Lyxose

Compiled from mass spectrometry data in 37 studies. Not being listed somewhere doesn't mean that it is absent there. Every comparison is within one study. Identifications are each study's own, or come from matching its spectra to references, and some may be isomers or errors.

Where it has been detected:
- blood serum (Mus musculus) [6 studies]
- liver (Mus musculus) [3 studies]
- heart (Mus musculus) [3 studies]
- blood plasma (Homo sapiens) [2 studies]
- urine (Homo sapiens) [2 studies]
- cultured cells (Beauveria bassiana) [1 study]
- blood serum (Bos indicus) [1 study]
- blood plasma (Bos taurus) [1 study]
- uterine fluid (Bos taurus) [1 study]
- leaf (Brassica nigra) [1 study]
- duodenum (Canis lupus familiaris) [1 study]
- ileum (Canis lupus familiaris) [1 study]
- colon (Canis lupus familiaris) [1 study]
- rectum (Canis lupus familiaris) [1 study]
- larva (Duponchelia fovealis with Beauveria bassiana) [1 study]
- cultured cells (Escherichia coli) [1 study]
- feces (Felis catus) [1 study]
- cerebrospinal fluid (Homo sapiens) [1 study]
- blood serum (Homo sapiens) [1 study]
- keratinocytes (Homo sapiens) [1 study]
- melanoma cells (Homo sapiens) [1 study]
- breast milk (Homo sapiens) [1 study]
- feces (Homo sapiens) [1 study]
- amniotic fluid (Homo sapiens) [1 study]
- leaf (Lactuca sativa) [1 study]
- blood serum (Mus musculus with Pseudomonas aeruginosa) [1 study]
- blood plasma (Mus musculus) [1 study]
- feces (Mus musculus) [1 study]
- cecal contents (Mus musculus with Bacteroides thetaiotaomicron with Clostridium sporogenes with Escherichia coli) [1 study]
- cecal contents (Mus musculus with Bacteroides thetaiotaomicron with Clostridium sporogenes with Escherichia coli with Clostridioides difficile) [1 study]
- cerebrospinal fluid (Mus musculus) [1 study]
- embryonic liver (Mus musculus) [1 study]
- embryonic cerebrospinal fluid (Mus musculus) [1 study]
- colon (Mus musculus) [1 study]
- fruit (Solanum lycopersicum) [1 study]
- feces (microbial community with Canis lupus familiaris) [1 study]
- cultured cells (microbial community) [1 study]

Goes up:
- cows with metritis vs matched cows without metritis, on the day of metritis diagnosis [uterine fluid of Holstein dairy cows]: 3.3x (n=52)

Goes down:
- 16 h fast vs fed, SIRT6 overexpression [serum of 15-month-old male mice]: 1.8x (n=6)
- 24 h fasted vs fed, both saline-treated [serum of adult male mice]: 2.4x (n=4)
- clindamycin with placebo (days 26-28) vs baseline [feces of healthy adult domestic shorthair cats]: 33x (n=8)
- clindamycin with synbiotic (days 26-28) vs baseline [feces of healthy adult domestic shorthair cats]: 40x (n=8)
- methyl jasmonate vs mock-sprayed control [leaves of 4-week-old Brassica nigra plants]: 1.6x (n=10)
- last week before death vs more than 12 weeks before death [urine of patients with lung cancer]: 1.5x (n=26)